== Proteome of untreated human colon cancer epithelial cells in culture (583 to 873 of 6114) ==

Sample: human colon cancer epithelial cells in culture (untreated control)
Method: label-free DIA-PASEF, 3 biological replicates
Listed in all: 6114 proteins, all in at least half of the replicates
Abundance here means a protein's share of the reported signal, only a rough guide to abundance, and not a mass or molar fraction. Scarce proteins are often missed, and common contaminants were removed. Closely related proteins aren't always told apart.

583. EIF3L; 350 ppm
584. FBXO7; 350 ppm
585. ACTN1; 350 ppm
586. NUDT5; 350 ppm
587. DDOST; 350 ppm
588. PCNP; 350 ppm
589. CAPNS1; 350 ppm
590. RANBP1; 350 ppm
591. MAGOHB; 350 ppm
592. ARF5; 350 ppm
593. PSMD3; 350 ppm
594. SRM; 350 ppm
595. MRPL12; 340 ppm
596. GNL3; 340 ppm
597. COPS8; 340 ppm
598. PNP; 340 ppm
599. PSMA3; 340 ppm
600. BCCIP; 340 ppm
601. FBXO2; 340 ppm
602. IDH3A; 340 ppm
603. RNH1; 340 ppm
604. HPRT1; 340 ppm
605. PSMA1; 340 ppm
606. HMGCS1; 340 ppm
607. DNAJA1; 340 ppm
608. SEPTIN7; 340 ppm
609. CD44; 340 ppm
610. PSMB3; 330 ppm
611. DDX17; 330 ppm
612. MTHFD2; 330 ppm
613. ELOC; 330 ppm
614. MKI67; 330 ppm
615. TAGLN2; 330 ppm
616. PRPF40A; 330 ppm
617. NDUFA4; 330 ppm
618. MCM5; 330 ppm
619. STK39; 330 ppm
620. BSG; 330 ppm
621. SSR4; 330 ppm
622. PRPF19; 330 ppm
623. ASPSCR1; 330 ppm
624. LRPPRC; 330 ppm
625. MCM3; 330 ppm
626. PABPN1; 330 ppm
627. DCTPP1; 330 ppm
628. PPP2CB; 330 ppm
629. AKR1A1; 330 ppm
630. PPM1G; 320 ppm
631. GNS; 320 ppm
632. CAPG; 320 ppm
633. RCN2; 320 ppm
634. NOP58; 320 ppm
635. CNPY2; 320 ppm
636. LSM8; 320 ppm
637. BTF3; 320 ppm
638. EFTUD2; 320 ppm
639. ALDH9A1; 320 ppm
640. NPEPPS; 320 ppm
641. ZFR; 320 ppm
642. RPL35; 320 ppm
643. CTTN; 320 ppm
644. YTHDF2; 320 ppm
645. PSMD13; 310 ppm
646. TIMM44; 310 ppm
647. KARS1; 310 ppm
648. ATP5PB; 310 ppm
649. HMGN1; 310 ppm
650. FUS; 310 ppm
651. UQCRH; 310 ppm
652. RNPS1; 310 ppm
653. NOP56; 310 ppm
654. SEPTIN2; 310 ppm
655. RBM3; 310 ppm
656. SUPT16H; 310 ppm
657. NOP16; 310 ppm
658. GNAI2; 310 ppm
659. BANF1; 310 ppm
660. GSR; 310 ppm
661. WARS1; 310 ppm
662. GMPS; 310 ppm
663. CS; 310 ppm
664. STAM2; 310 ppm
665. SPAG7; 300 ppm
666. HYOU1; 300 ppm
667. AK2; 300 ppm
668. UQCRC2; 300 ppm
669. SCD; 300 ppm
670. ACTR1A; 300 ppm
671. ANXA11; 300 ppm
672. ECHDC1; 300 ppm
673. PSMB7; 300 ppm
674. KHDRBS1; 300 ppm
675. CTNNA1; 300 ppm
676. PSMB4; 300 ppm
677. RBM14; 300 ppm
678. CCAR2; 300 ppm
679. SAR1A; 300 ppm
680. RRBP1; 300 ppm
681. VDAC3; 290 ppm
682. SF1; 290 ppm
683. TES; 290 ppm
684. EMG1; 290 ppm
685. EIF2A; 290 ppm
686. GTF2H4; 290 ppm
687. PSMB5; 290 ppm
688. EIF5; 290 ppm
689. CAD; 290 ppm
690. HARS1; 290 ppm
691. DDX6; 290 ppm
692. COPB1; 290 ppm
693. SPTAN1; 290 ppm
694. EIF4G3; 290 ppm
695. DPYSL2; 290 ppm
696. AIMP2; 290 ppm
697. BLVRB; 290 ppm
698. BRD8; 290 ppm
699. RBM39; 290 ppm
700. POTEKP; 290 ppm
701. CSTB; 290 ppm
702. LZTFL1; 290 ppm
703. UBE2I; 290 ppm
704. TRIM25; 290 ppm
705. IDH1; 290 ppm
706. VTA1; 280 ppm
707. PACSIN2; 280 ppm
708. TPM4; 280 ppm
709. ITGB1; 280 ppm
710. DCTN2; 280 ppm
711. KIF5B; 280 ppm
712. SF3B5; 280 ppm
713. SF3B6; 280 ppm
714. USP5; 280 ppm
715. EIF2S2; 280 ppm
716. FARSB; 280 ppm
717. HEXIM1; 280 ppm
718. RCC1; 280 ppm
719. TPM2; 280 ppm
720. VPS4B; 280 ppm
721. ARCN1; 280 ppm
722. DDB1; 280 ppm
723. NDUFS8; 280 ppm
724. CLK2; 280 ppm
725. NIPSNAP1; 280 ppm
726. ACSL4; 280 ppm
727. NSMCE3; 280 ppm
728. TOM1; 280 ppm
729. GAMT; 280 ppm
730. MARCKSL1; 280 ppm
731. RTRAF; 280 ppm
732. CMPK1; 280 ppm
733. DLAT; 280 ppm
734. GLOD4; 270 ppm
735. NPM3; 270 ppm
736. RBM26; 270 ppm
737. SRSF5; 270 ppm
738. PRKDC; 270 ppm
739. UBAP2L; 270 ppm
740. RAC1; 270 ppm
741. SDHB; 270 ppm
742. PDLIM1; 270 ppm
743. CARM1; 270 ppm
744. CTSD; 270 ppm
745. IDI1; 270 ppm
746. NDRG1; 270 ppm
747. RPN2; 270 ppm
748. HPCAL1; 270 ppm
749. TOMM34; 270 ppm
750. RPA1; 270 ppm
751. CARS1; 270 ppm
752. NAXE; 270 ppm
753. ATP6V1C1; 270 ppm
754. QARS1; 260 ppm
755. SUB1; 260 ppm
756. CSDE1; 260 ppm
757. PSMC4; 260 ppm
758. FLNB; 260 ppm
759. BZW1; 260 ppm
760. RO60; 260 ppm
761. FEN1; 260 ppm
762. DRG1; 260 ppm
763. RBX1; 260 ppm
764. ANP32E; 260 ppm
765. ATP5ME; 260 ppm
766. TSFM; 260 ppm
767. PAWR; 260 ppm
768. CLIP2; 260 ppm
769. PSMD1; 260 ppm
770. TIMM13; 260 ppm
771. ECHS1; 260 ppm
772. GMFB; 260 ppm
773. EIF4E; 260 ppm
774. SPR; 260 ppm
775. SRRM1; 260 ppm
776. SNRPA1; 260 ppm
777. NDUFS3; 260 ppm
778. ATP6V1A; 260 ppm
779. ISG15; 260 ppm
780. RBM17; 260 ppm
781. SUMF2; 260 ppm
782. H2AC21; 260 ppm
783. BAG2; 260 ppm
784. PSMG1; 260 ppm
785. EIF2AK2; 250 ppm
786. EDEM3; 250 ppm
787. DDX18; 250 ppm
788. UBE2H; 250 ppm
789. RANGAP1; 250 ppm
790. XPO1; 250 ppm
791. DYNLRB1; 250 ppm
792. OTUB1; 250 ppm
793. UFM1; 250 ppm
794. EFHD2; 250 ppm
795. ADI1; 250 ppm
796. PHF10; 250 ppm
797. ADH5; 250 ppm
798. ARF6; 250 ppm
799. UBQLN4; 250 ppm
800. GET3; 250 ppm
801. TMED9; 250 ppm
802. DDX39A; 250 ppm
803. GNAI3; 250 ppm
804. TPD52; 250 ppm
805. HMGB3; 250 ppm
806. POLR1D; 250 ppm
807. ANKS1A; 250 ppm
808. TNRC6B; 250 ppm
809. CHP1; 250 ppm
810. LARS1; 250 ppm
811. DPY19L1; 250 ppm
812. HAT1; 250 ppm
813. NPC2; 250 ppm
814. DUT; 250 ppm
815. EIF3M; 250 ppm
816. NUTF2; 250 ppm
817. ERO1A; 250 ppm
818. VAPA; 250 ppm
819. POLR2H; 250 ppm
820. DENR; 250 ppm
821. PYGL; 240 ppm
822. MVD; 240 ppm
823. ECI1; 240 ppm
824. POLR1C; 240 ppm
825. MACROH2A1; 240 ppm
826. SUMO1; 240 ppm
827. TOP2A; 240 ppm
828. WRNIP1; 240 ppm
829. MRPL40; 240 ppm
830. TFG; 240 ppm
831. PAFAH1B1; 240 ppm
832. PRPF8; 240 ppm
833. ZBED5; 240 ppm
834. HTATSF1; 240 ppm
835. GAPVD1; 240 ppm
836. TMED2; 240 ppm
837. SF3A3; 240 ppm
838. PSMB1; 240 ppm
839. G3BP2; 240 ppm
840. RPF2; 240 ppm
841. RAB5C; 240 ppm
842. PIK3CA; 240 ppm
843. MYG1; 240 ppm
844. PFDN2; 240 ppm
845. DNAJB11; 240 ppm
846. CDC42; 240 ppm
847. TTLL12; 240 ppm
848. PNN; 240 ppm
849. GPD2; 240 ppm
850. SEC61G; 240 ppm
851. DEK; 240 ppm
852. CTPS1; 230 ppm
853. GOLGA3; 230 ppm
854. CAST; 230 ppm
855. XRN2; 230 ppm
856. ACTR3; 230 ppm
857. PFDN5; 230 ppm
858. MRPL49; 230 ppm
859. PTPN6; 230 ppm
860. DDX1; 230 ppm
861. DAZAP1; 230 ppm
862. GFUS; 230 ppm
863. ATP1A1; 230 ppm
864. ASPH; 230 ppm
865. ABHD10; 230 ppm
866. SIN3B; 230 ppm
867. MESD; 230 ppm
868. PDCD6IP; 230 ppm
869. BOLA2; 230 ppm
870. EEF1E1; 230 ppm
871. RPS29; 230 ppm
872. XPO5; 230 ppm
873. ZNF484; 230 ppm